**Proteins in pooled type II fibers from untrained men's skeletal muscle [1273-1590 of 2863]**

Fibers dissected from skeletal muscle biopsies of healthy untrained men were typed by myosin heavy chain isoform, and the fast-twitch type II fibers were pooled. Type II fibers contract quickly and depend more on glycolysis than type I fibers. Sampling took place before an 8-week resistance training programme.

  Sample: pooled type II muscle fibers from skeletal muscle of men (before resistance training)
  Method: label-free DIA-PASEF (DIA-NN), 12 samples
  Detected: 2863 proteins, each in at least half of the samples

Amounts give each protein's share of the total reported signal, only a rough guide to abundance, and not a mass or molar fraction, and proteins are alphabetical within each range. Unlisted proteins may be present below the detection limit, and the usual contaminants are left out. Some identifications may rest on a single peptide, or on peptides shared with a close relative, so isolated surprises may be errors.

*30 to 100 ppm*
  Alpha-1B-glycoprotein (A1BG)
  Alanine--tRNA ligase, cytoplasmic (AARS1)
  Alanyl-tRNA editing protein Aarsd1 (AARSD1)
  BRISC complex subunit Abraxas 2 (ABRAXAS2)
  Isobutyryl-CoA dehydrogenase, mitochondrial (ACAD8)
  Fatty acid CoA ligase Acsl3 (ACSL3)
  Acetyl-coenzyme A synthetase, cytoplasmic (ACSS2)
  All-trans-retinol dehydrogenase [NAD(+)] ADH1B (ADH1B)
  Acireductone dioxygenase (ADI1)
  Adenosine kinase (ADK)
  A-kinase anchor protein 12 (AKAP12)
  Aldo-keto reductase family 1 member C3 (AKR1C3)
  Methylmalonate-semialdehyde/malonate-semialdehyde dehydrogenase [acylating], mitochondrial (ALDH6A1)
  Alpha-protein kinase 3 (ALPK3)
  Acidic leucine-rich nuclear phosphoprotein 32 family member B (ANP32B)
  Acidic leucine-rich nuclear phosphoprotein 32 family member E (ANP32E)
  Annexin A4 (ANXA4)
  AP-2 complex subunit sigma (AP2S1)
  Apolipoprotein D (APOD)
  MICOS complex subunit MIC27 (APOOL)
  Arginase-1 (ARG1)
  Rho GTPase-activating protein 1 (ARHGAP1)
  Rho GTPase-activating protein 17 (ARHGAP17)
  E3 ubiquitin-protein ligase ARIH2 (ARIH2)
  ADP-ribosylation factor-like protein 1 (ARL1)
  Actin-related protein 2/3 complex subunit 2 (ARPC2)
  Actin-related protein 2/3 complex subunit 3 (ARPC3)
  Arsenite methyltransferase (AS3MT)
  Outer mitochondrial transmembrane helix translocase (ATAD1)
  ATPase family AAA domain-containing protein 3A (ATAD3A)
  V-type proton ATPase subunit G 1 (ATP6V1G1)
  BAG family molecular chaperone regulator 2 (BAG2)
  Large proline-rich protein BAG6 (BAG6)
  Apoptosis regulator BAX (BAX)
  Branched-chain alpha-ketoacid dehydrogenase kinase (BCKDK)
  Serine hydrolase BPHL (BPHL)
  Lys-63-specific deubiquitinase BRCC36 (BRCC3)
  UPF0696 protein C11orf68 (C11orf68)
  Complement C4-A (C4A)
  Cullin-associated NEDD8-dissociated protein 1 (CAND1)
  Histone-arginine methyltransferase CARM1 (CARM1)
  Caspase-3 (CASP3)
  3-oxoacyl-[acyl-carrier-protein] reductase (CBR4)
  T-complex protein 1 subunit delta (CCT4)
  T-complex protein 1 subunit zeta (CCT6A)
  Cyclin-dependent kinase inhibitor 1B (CDKN1B)
  CUGBP Elav-like family member 1 (CELF1)
  Centromere protein V (CENPV)
  Calcineurin B homologous protein 1 (CHP1)
  CAP-Gly domain-containing linker protein 1 (CLIP1)
  Methylosome subunit pICln (CLNS1A)
  Mitochondrial disaggregase (CLPB)
  ATP-dependent Clp protease proteolytic subunit, mitochondrial (CLPP)
  Clathrin light chain B (CLTB)
  Clustered mitochondria protein homolog (CLUH)
  COX assembly mitochondrial protein 2 homolog (CMC2)
  Cytochrome c oxidase assembly factor 3 homolog, mitochondrial (COA3)
  Coatomer subunit zeta-1 (COPZ1)
  Cysteine-rich protein 2 (CRIP2)
  Cysteine and glycine-rich protein 1 (CSRP1)
  Cystatin-C (CST3)
  Cytoplasmic FMR1-interacting protein 1 (CYFIP1)
  Aspartate--tRNA ligase, cytoplasmic (DARS1)
  Aspartate--tRNA ligase, mitochondrial (DARS2)
  Drebrin-like protein (DBNL)
  DDB1- and CUL4-associated factor 8 (DCAF8)
  Dynactin subunit 1 (DCTN1)
  Dynactin subunit 4 (DCTN4)
  L-xylulose reductase (DCXR)
  ATP-dependent RNA helicase DDX19A (DDX19A)
  DEP domain-containing mTOR-interacting protein (DEPTOR)
  Dehydrogenase/reductase SDR family member 7B (DHRS7B)
  2-oxoadipate dehydrogenase complex component E1 (DHTKD1)
  Dematin (DMTN)
  Dipeptidyl peptidase 3 (DPP3)
  Dihydropyrimidinase-related protein 3 (DPYSL3)
  Dynein light chain roadblock-type 1 (DYNLRB1)
  Endothelial differentiation-related factor 1 (EDF1)
  EH domain-containing protein 1 (EHD1)
  Eukaryotic translation initiation factor 2 subunit 1 (EIF2S1)
  Eukaryotic translation initiation factor 3 subunit F (EIF3F)
  Emerin (EMD)
  Echinoderm microtubule-associated protein-like 1 (EML1)
  Endoglin (ENG)
  Transcription and mRNA export factor ENY2 (ENY2)
  Bifunctional glutamate/proline--tRNA ligase (EPRS1)
  Endoplasmic reticulum aminopeptidase 1 (ERAP1)
  Serine/threonine-protein kinase/endoribonuclease IRE1 (ERN1)
  ERO1-like protein alpha (ERO1A)
  Endoplasmic reticulum resident protein 44 (ERP44)
  Ezrin (EZR)
  Phenylalanine--tRNA ligase alpha subunit (FARSA)
  Fibronectin (FN1)
  Ketosamine-3-kinase (FN3KRP)
  Far upstream element-binding protein 1 (FUBP1)
  FUN14 domain-containing protein 2 (FUNDC2)
  Frataxin, mitochondrial (FXN)
  Galactose-1-phosphate uridylyltransferase (GALT)
  Trifunctional purine biosynthetic protein adenosine-3 (GART)
  Golgi-specific brefeldin A-resistance guanine nucleotide exchange factor 1 (GBF1)
  Glutaryl-CoA dehydrogenase, mitochondrial (GCDH)
  Rab GDP dissociation inhibitor alpha (GDI1)
  Golgi apparatus protein 1 (GLG1)
  Glycolipid transfer protein (GLTP)
  Guanine nucleotide-binding protein G(s) subunit alpha isoforms short (GNAS)
  Glucosamine-6-phosphate deaminase 1 (GNPDA1)
  Glutathione reductase, mitochondrial (GSR)
  Histone H1.0 (H1-0)
  Histone H3.3 (H3-3A)
  GDH/6PGL endoplasmic bifunctional protein (H6PD)
  5'-deoxynucleotidase HDDC2 (HDDC2)
  Protein HGH1 homolog (HGH1)
  HLA class I histocompatibility antigen, A alpha chain (HLA-A)
  HLA class II histocompatibility antigen, DR alpha chain (HLA-DRA)
  (3R)-3-hydroxyacyl-CoA dehydrogenase (HSD17B8)
  Putative hydroxypyruvate isomerase (HYI)
  Huntingtin-interacting protein K (HYPK)
  Insulin-degrading enzyme (IDE)
  Immunoglobulin heavy constant gamma 4 (IGHG4)
  Immunoglobulin heavy constant mu (IGHM)
  Immunoglobulin kappa variable 4-1 (IGKV4-1)
  Scaffold protein ILK (ILK)
  Inositol monophosphatase 2 (IMPA2)
  Importin-7 (IPO7)
  Inter-alpha-trypsin inhibitor heavy chain H2 (ITIH2)
  Inosine triphosphate pyrophosphatase (ITPA)
  Isovaleryl-CoA dehydrogenase, mitochondrial (IVD)
  Jupiter microtubule associated homolog 1 (JPT1)
  Sickle tail protein homolog (KIAA1217)
  Kinesin light chain 1 (KLC1)
  Kelch-like protein 31 (KLHL31)
  Kinectin (KTN1)
  Endoribonuclease LACTB2 (LACTB2)
  Ragulator complex protein LAMTOR3 (LAMTOR3)
  Leucine--tRNA ligase, cytoplasmic (LARS1)
  Probable D-lactate dehydrogenase, mitochondrial (LDHD)
  LIM and calponin homology domains-containing protein 1 (LIMCH1)
  Phosphatidate phosphatase LPIN1 (LPIN1)
  Leucine-rich repeat-containing protein 39 (LRRC39)
  Leucine-rich repeat flightless-interacting protein 1 (LRRFIP1)
  Leucine-rich repeat flightless-interacting protein 2 (LRRFIP2)
  Alpha-mannosidase 2C1 (MAN2C1)
  Amine oxidase [flavin-containing] A (MAOA)
  Dual specificity mitogen-activated protein kinase kinase 4 (MAP2K4)
  MAP kinase-activated protein kinase 2 (MAPKAPK2)
  S-adenosylmethionine synthase isoform type-2 (MAT2A)
  Calcium uniporter protein, mitochondrial (MCU)
  Methionine aminopeptidase 2 (METAP2)
  Protein MIX23 (MIX23)
  Neprilysin (MME)
  MOB-like protein phocein (MOB4)
  Molybdopterin synthase catalytic subunit (MOCS2)
  Large ribosomal subunit protein mL38 (MRPL38)
  Small ribosomal subunit protein mS23 (MRPS23)
  Small ribosomal subunit protein bS1m (MRPS28)
  RNA-binding protein Musashi homolog 2 (MSI2)
  Myotubularin (MTM1)
  c-Myc-binding protein (MYCBP)
  Myosin regulatory light polypeptide 9 (MYL9)
  Unconventional myosin-Ic (MYO1C)
  N-acetylneuraminate-9-phosphate synthase (NANS)
  Nicotinate phosphoribosyltransferase (NAPRT)
  NADH dehydrogenase [ubiquinone] 1 alpha subcomplex subunit 3 (NDUFA3)
  NADH dehydrogenase (ubiquinone) complex I, assembly factor 6 (NDUFAF6)
  Protein arginine methyltransferase NDUFAF7, mitochondrial (NDUFAF7)
  NADH dehydrogenase [ubiquinone] 1 beta subcomplex subunit 5, mitochondrial (NDUFB5)
  Ubiquitin-like protein NEDD8 (NEDD8)
  Serine/threonine-protein kinase Nek7 (NEK7)
  Nestin (NES)
  Cysteine desulfurase (NFS1)
  Neugrin (NGRN)
  NHL repeat-containing protein 2 (NHLRC2)
  Protein Niban 1 (NIBAN1)
  Deaminated glutathione amidase (NIT1)
  Neurolysin, mitochondrial (NLN)
  Nucleoside diphosphate kinase A (NME1)
  Nardilysin (NRDC)
  5'-nucleotidase domain-containing protein 1 (NT5DC1)
  Nuclear migration protein nudC (NUDC)
  NudC domain-containing protein 2 (NUDCD2)
  Acyl-coenzyme A diphosphatase NUDT19 (NUDT19)
  ADP-ribose pyrophosphatase, mitochondrial (NUDT9)
  Nuclear pore glycoprotein p62 (NUP62)
  Oxysterol-binding protein 1 (OSBP)
  Esterase OVCA2 (OVCA2)
  Proliferation-associated protein 2G4 (PA2G4)
  Platelet-activating factor acetylhydrolase IB subunit alpha1 (PAFAH1B3)
  Polyadenylate-binding protein-interacting protein 1 (PAIP1)
  Serine/threonine-protein kinase PAK 2 (PAK2)
  Palmdelphin (PALMD)
  Choline-phosphate cytidylyltransferase A (PCYT1A)
  2',5'-phosphodiesterase 12 (PDE12)
  PDZ and LIM domain protein 1 (PDLIM1)
  Astrocytic phosphoprotein PEA-15 (PEA15)
  Protein pelota homolog (PELO)
  Platelet factor 4 (PF4)
  Prefoldin subunit 1 (PFDN1)
  Prefoldin subunit 5 (PFDN5)
  6-phosphogluconate dehydrogenase, decarboxylating (PGD)
  Glucose 1,6-bisphosphate synthase (PGM2L1)
  Phosphoacetylglucosamine mutase (PGM3)
  Plasminogen (PLG)
  Phosphomevalonate kinase (PMVK)
  Polyribonucleotide nucleotidyltransferase 1, mitochondrial (PNPT1)
  Peptidyl-prolyl cis-trans isomerase D (PPID)
  Peptidyl-prolyl cis-trans isomerase-like 1 (PPIL1)
  Protein phosphatase 1 regulatory subunit 12B (PPP1R12B)
  Protein phosphatase 1 regulatory subunit 7 (PPP1R7)
  Serine/threonine-protein phosphatase 2A 56 kDa regulatory subunit delta isoform (PPP2R5D)
  Protein phosphatase 3 catalytic subunit alpha (PPP3CA)
  Guanine nucleotide-exchange factor SEC12 (PREB)
  5'-AMP-activated protein kinase subunit gamma-1 (PRKAG1)
  cAMP-dependent protein kinase type I-beta regulatory subunit (PRKAR1B)
  Protein arginine N-methyltransferase 5 (PRMT5)
  26S proteasome regulatory subunit 4 (PSMC1)
  26S proteasome non-ATPase regulatory subunit 1 (PSMD1)
  26S proteasome non-ATPase regulatory subunit 12 (PSMD12)
  26S proteasome non-ATPase regulatory subunit 9 (PSMD9)
  Small ribosomal subunit protein mS39 (PTCD3)
  Tyrosine-protein phosphatase non-receptor type 11 (PTPN11)
  Putative peptidyl-tRNA hydrolase PTRHD1 (PTRHD1)
  Poly(U)-binding-splicing factor PUF60 (PUF60)
  Transcriptional regulator protein Pur-beta (PURB)
  Protein preY, mitochondrial (PYURF)
  Ras-related protein Rab-2A (RAB2A)
  Rab5 GDP/GTP exchange factor (RABGEF1)
  UV excision repair protein RAD23 homolog B (RAD23B)
  Histone-binding protein RBBP7 (RBBP7)
  RNA-binding protein 38 (RBM38)
  Reticulocalbin-1 (RCN1)
  Reticulocalbin-2 (RCN2)
  Retinol dehydrogenase 13 (RDH13)
  Reticulophagy regulator 1 (RETREG1)
  RNA-binding protein RO60 (RO60)
  Rho-associated protein kinase 1 (ROCK1)
  Ribose-5-phosphate isomerase (RPIA)
  Large ribosomal subunit protein uL5 (RPL11)
  Large ribosomal subunit protein eL14 (RPL14)
  Large ribosomal subunit protein eL15 (RPL15)
  Large ribosomal subunit protein eL20 (RPL18A)
  Ribosomal protein uL24-like (RPL26L1)
  Large ribosomal subunit protein eL38 (RPL38)
  Large ribosomal subunit protein uL30 (RPL7)
  Large ribosomal subunit protein eL8 (RPL7A)
  Small ribosomal subunit protein uS15 (RPS13)
  Small ribosomal subunit protein uS11 (RPS14)
  Ras-related protein R-Ras (RRAS)
  Ras-related protein R-Ras2 (RRAS2)
  Reticulon-3 (RTN3)
  Protein S100-A6 (S100A6)
  Serine--tRNA ligase, mitochondrial (SARS2)
  Secernin-3 (SCRN3)
  Protein SEC13 homolog (SEC13)
  Protein transport protein Sec24C (SEC24C)
  SERPINE1 mRNA-binding protein 1 (SERBP1)
  Pigment epithelium-derived factor (SERPINF1)
  Sestrin-1 (SESN1)
  Histone-lysine N-methyltransferase SETD7 (SETD7)
  Splicing factor, proline- and glutamine-rich (SFPQ)
  Delta-sarcoglycan (SGCD)
  Sialate O-acetylesterase (SIAE)
  NAD-dependent protein deacetylase sirtuin-3, mitochondrial (SIRT3)
  Monocarboxylate transporter 4 (SLC16A3)
  Long-chain fatty acid transport protein 1 (SLC27A1)
  Solute carrier family 2, facilitated glucose transporter member 1 (SLC2A1)
  Solute carrier family 2, facilitated glucose transporter member 4 (SLC2A4)
  Small nuclear ribonucleoprotein E (SNRPE)
  Sorting nexin-3 (SNX3)
  Sorting nexin-5 (SNX5)
  Mitochondrial inner membrane m-AAA protease component paraplegin (SPG7)
  Signal peptide peptidase-like 2A (SPPL2A)
  Spectrin beta chain, non-erythrocytic 1 (SPTBN1)
  Serine/arginine-rich splicing factor 4 (SRSF4)
  Serine/arginine-rich splicing factor 7 (SRSF7)
  Translocon-associated protein subunit delta (SSR4)
  Stomatin-like protein 2, mitochondrial (STOML2)
  E3 ubiquitin-protein ligase CHIP (STUB1)
  Activated RNA polymerase II transcriptional coactivator p15 (SUB1)
  Surfeit locus protein 1 (SURF1)
  Supervillin (SVIL)
  Transforming acidic coiled-coil-containing protein 2 (TACC2)
  Transgelin (TAGLN)
  Deoxyribonuclease TATDN1 (TATDN1)
  Tubulin-folding cofactor B (TBCB)
  T-complex protein 1 subunit alpha (TCP1)
  Tudor domain-containing protein 7 (TDRD7)
  Very-long-chain enoyl-CoA reductase (TECR)
  Protein TFG (TFG)
  Protein THEM6 (THEM6)
  Mitochondrial import inner membrane translocase subunit Tim13 (TIMM13)
  Mitochondrial import inner membrane translocase subunit Tim9 (TIMM9)
  TIP41-like protein (TIPRL)
  Transmembrane 9 superfamily member 2 (TM9SF2)
  Transmembrane emp24 domain-containing protein 9 (TMED9)
  Trimethyllysine dioxygenase, mitochondrial (TMLHE)
  Thioredoxin-related transmembrane protein 1 (TMX1)
  Protein disulfide-isomerase TMX3 (TMX3)
  Tropomyosin alpha-4 chain (TPM4)
  Triadin (TRDN)
  tRNA methyltransferase 10 homolog C (TRMT10C)
  Elongation factor Ts, mitochondrial (TSFM)
  Thioredoxin domain-containing protein 12 (TXNDC12)
  Thioredoxin domain-containing protein 5 (TXNDC5)
  Thioredoxin reductase 2, mitochondrial (TXNRD2)
  Ubiquitin-conjugating enzyme E2 D3 (UBE2D3)
  Ubiquitin-protein ligase E3A (UBE3A)
  Ubiquitin carboxyl-terminal hydrolase 9X (USP9X)
  Valine--tRNA ligase (VARS1)
  Prefoldin subunit 3 (VBP1)
  Intermembrane lipid transfer protein VPS13C (VPS13C)
  Vacuolar protein sorting-associated protein 29 (VPS29)
  Vacuolar protein sorting-associated protein 35 (VPS35)
  Vacuolar protein sorting-associated protein 4A (VPS4A)
  Methylosome protein WDR77 (WDR77)
  Exportin-4 (XPO4)
  X-ray repair cross-complementing protein 5 (XRCC5)
  Synaptobrevin homolog YKT6 (YKT6)
  14-3-3 protein eta (YWHAH)